**Negative-mode metabolites in MCJ-knockout versus wild-type mouse CD19-BBz CD8 CAR-T cells**

MCJ (DnaJC15) is a mitochondrial inner-membrane protein that restrains respiratory Complex I, so cells lacking it respire more. CD8 T cells from MCJ-knockout and wild-type mice were made into CD19-targeting 4-1BB CAR-T cells, expanded for six days with IL-2, enriched for CAR-positive cells and profiled by negative-ion LC-MS.

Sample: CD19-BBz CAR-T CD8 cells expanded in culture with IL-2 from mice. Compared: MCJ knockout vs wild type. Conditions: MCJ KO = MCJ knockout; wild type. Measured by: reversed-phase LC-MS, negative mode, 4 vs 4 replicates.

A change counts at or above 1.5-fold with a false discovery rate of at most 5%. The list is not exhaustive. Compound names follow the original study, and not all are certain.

Of 31 compounds tested, 6 were higher and none lower in “MCJ KO” than in “wild type”.

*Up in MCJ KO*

| molecule | factor |
| --- | --- |
| UTP | 3.1-fold |
| ATP | 2.8-fold |
| 2-Oxoglutaric acid | 1.9-fold |
| 2-Hydroxyglutaric acid or Citramalic acid | 1.8-fold |
| 2-Phosphoglyceric acid or 3-Phosphoglyceric acid | 1.8-fold |
| CDP | 1.5-fold |

All six changes that passed the test go up in the knockout, led by the nucleoside triphosphates UTP and ATP and the TCA-cycle intermediate 2-oxoglutarate. Higher ATP fits greater oxidative phosphorylation once the brake on Complex I is removed.